Macaca fascicularis ADAM10 (ADAM metallopeptidase domain 10)

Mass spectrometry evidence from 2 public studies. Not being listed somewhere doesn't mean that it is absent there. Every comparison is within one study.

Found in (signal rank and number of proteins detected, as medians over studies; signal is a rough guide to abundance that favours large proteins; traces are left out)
• spinal cord — #1200 of 5200 (1 study)
• cerebral cortex — #1600 of 5300 (1 study)
• liver — #2000 of 4300 (1 study)